TG 18:0_18:0_20:3

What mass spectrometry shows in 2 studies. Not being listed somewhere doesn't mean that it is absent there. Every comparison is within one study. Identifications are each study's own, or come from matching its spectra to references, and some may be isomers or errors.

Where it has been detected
- mPDAC1 cells (Mus musculus); 1 study
- pancreatic cancer cells (Mus musculus); 1 study
- bone marrow-derived macrophages (Mus musculus); 1 study

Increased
- LPS plus IFNγ vs untreated, in bone marrow-derived macrophages from mice: 4.3× (n=4)

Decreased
- lipid-depleted vs lipid-replete serum, in RPMI, in KrasG12D; Trp53-null mouse pancreatic ductal adenocarcinoma cells (mPDAC1) cultured in RPMI-1640: 1.9× (n=3)
- lipid-depleted vs lipid-replete serum, in TIFM, in KrasG12D; Trp53-null mouse pancreatic ductal adenocarcinoma cells (mPDAC1) cultured in TIFM: 5× (n=3)
- lipid-depleted vs lipid-replete serum, in TIFM + arginine, in KrasG12D; Trp53-null mouse pancreatic ductal adenocarcinoma cells (mPDAC1) cultured in TIFM supplemented with 1.149 mM arginine: 1.6× (n=3)
- arginine supplementation (1.149 mM) vs none, in TIFM with lipid-replete serum, in KrasG12D; Trp53-null mouse pancreatic ductal adenocarcinoma cells (mPDAC1) cultured in TIFM supplemented with 1.149 mM arginine vs KrasG12D; Trp53-null mouse pancreatic ductal adenocarcinoma cells (mPDAC1) cultured in TIFM: 1.9× (n=3)